CD3E T-cell surface glycoprotein CD3 epsilon chain, Homo sapiens

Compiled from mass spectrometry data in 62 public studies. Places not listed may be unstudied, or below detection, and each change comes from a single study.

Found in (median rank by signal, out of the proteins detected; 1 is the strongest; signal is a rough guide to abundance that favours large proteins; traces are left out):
  CD8+ T cell clones; rank 310 of 2800 (1 study)
  CD8+ CAR-T cells; rank 580 of 6400 (1 study)
  CD4+ CAR-T cells; rank 580 of 5100 (1 study)
  CD4+ T cells; rank 640 of 5200 (4 studies, 340 to 770)
  naive T cells; rank 670 of 5400 (1 study)
  memory T cells; rank 690 of 5500 (1 study)
  MOLT-16 cells; rank 570 of 3400 (1 study)
  Jurkat cells; rank 770 of 5900 (18 studies, middle half 520 to 1500)
  T cells; rank 660 of 3700 (7 studies, 430 to 940)
  peripheral blood mononuclear cells; rank 950 of 6100 (4 studies, 820 to 2400)
  induced regulatory T cells; rank 720 of 3500 (1 study)
  activated CD4+ T cells; rank 730 of 3400 (1 study)
  P12-ICHIKAWA cells; rank 750 of 3300 (1 study)
  LOUCY cells; rank 790 of 3600 (1 study)
  SUP-T1 cells; rank 700 of 2700 (2 studies, 560 to 840)
  thymus; rank 780 of 3100 (1 study)
  CCRF-CEM cells; rank 860 of 3600 (1 study)
  CD8+ T cells; rank 740 of 2400 (4 studies, 420 to 1500)
  ALL-SIL cells; rank 880 of 3300 (1 study)
  conventional CD4+ T cells; rank 860 of 3000 (1 study)
  umbilical cord blood; rank 780 of 2200 (1 study)
  HPB-ALL cells; rank 950 of 3200 (1 study)
  KARPAS-45 cells; rank 1000 of 3400 (1 study)
  regulatory T cells; rank 990 of 3100 (1 study)
  CD4+CCR6+ T cells; rank 1300 of 5000 (1 study)
  PEER cells; rank 1100 of 3400 (1 study)
  HSB-2 cells; rank 1100 of 3300 (1 study)
  CD3+ T cells; rank 1100 of 3100 (1 study)
  T-ALL cells; rank 1700 of 7500 (1 study)
  MOLT-4 cells; rank 3100 of 5600 (2 studies, 2700 to 3500)
  jejunal mucosa; rank 3500 of 6400 (1 study)
  lung tumor; rank 3600 of 6800 (2 studies)
  jejunal enterocytes; rank 3700 of 6200 (1 study)
  kidney; rank 4200 of 6400 (1 study)
  head and neck squamous cell carcinoma tumor; rank 5600 of 9200 (1 study)
  lung; rank 5800 of 9800 (2 studies, 5400 to 6300)
  melanoma; rank 5100 of 7300 (1 study)
  colorectal tumor; rank 6900 of 10000 (1 study)

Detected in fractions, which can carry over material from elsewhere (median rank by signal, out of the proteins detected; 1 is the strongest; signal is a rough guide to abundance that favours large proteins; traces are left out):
  regulatory T cells, extracellular vesicles; rank 64 of 840 (1 study)
  CD4+ T cells, extracellular vesicles; rank 91 of 1000 (1 study)
  CD8+ T cells, extracellular vesicles; rank 88 of 580 (1 study)
  Jurkat cells, extracellular vesicles; rank 320 of 4100 (2 studies, 140 to 490)
  apoptotic bodies, extracellular vesicles; rank 510 of 2200 (1 study)

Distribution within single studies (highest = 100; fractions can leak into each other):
  TALL-104 cells 100, MOLT-16 cells 92, COG-LL-317 cells 90, DND-41 cells 84, down to 697 cells 12
  Jurkat cells 100, SK-N-AS cells 9, CAL-33 cells 8, HEK293T cells 3
  Jurkat cells 100
  Jurkat cells 100, K562 cells 1

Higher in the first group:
  large extracellular vesicles isolated from blood plasma of healthy adults; 7 days storage vs immediate processing, citrate tube: 6.6-fold (n=3)

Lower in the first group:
  in vitro stimulated primary human T cells; chronic vs acute stimulation at day 6: 1.8-fold (n=3)
  in vitro stimulated primary human T cells; chronic vs acute stimulation at day 8: 2-fold (n=3)

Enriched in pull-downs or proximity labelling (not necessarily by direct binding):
  vioprolide A photoprobe pull-downs from human Jurkat cells; 1 µM vioprolide A photoprobe pull-down vs DMSO: 2.8-fold (n=3)
  vioprolide A photoprobe pull-downs from human Jurkat cells; 2 µM vioprolide A photoprobe pull-down vs DMSO: 3.8-fold (n=3)
  pull-downs from human primary CD4+ T cells differentiated in culture into Th17 cells; anti-phospho-STAT3 (Y705) pull-down vs IgG control pull-down, scrambled siRNA: 16-fold (n=4)

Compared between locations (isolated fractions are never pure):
  Homo sapiens CD4+ T cells; membrane/organelle fraction vs cytosol, resting cells: 2.5-fold higher (n=3)
  Homo sapiens; CD8+ T cells vs B cells: quantified only in CD8 T cells (n=4)
  extracellular vesicles from conditioned medium of human Jurkat cells; 100,000 g pellet vs 10,000 g pellet: 2.7-fold higher (n=3)